**Gallus gallus SNRPD1 Small nuclear ribonucleoprotein Sm D1 [A0A1D5PGA0]**

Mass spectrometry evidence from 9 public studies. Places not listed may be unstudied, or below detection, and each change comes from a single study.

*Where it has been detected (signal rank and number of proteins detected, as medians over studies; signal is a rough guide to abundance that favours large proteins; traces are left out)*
chondrogenic micromass culture | rank 320 of 5900 (1 study)
midbrain | rank 790 of 5800 (1 study)
DT40 cells | rank 860 of 5100 (2 studies, 510 to 1200)
liver | rank 880 of 3300 (2 studies, 750 to 1000)
brain | rank 1500 of 6300 (1 study)
skeletal muscle | rank 700 of 1000 (1 study)
bursa of Fabricius (Gallus gallus with Reticuloendotheliosis virus) | rank 3900 of 5600 (1 study)

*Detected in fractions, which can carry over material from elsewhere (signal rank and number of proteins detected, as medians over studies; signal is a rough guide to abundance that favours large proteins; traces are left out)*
DT40 cells, chromatin | rank 320 of 4200 (1 study)

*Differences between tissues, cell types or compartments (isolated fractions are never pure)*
Gallus gallus embryo cells; migrasomes (collagen) vs cell body: 1.6× lower (n=3)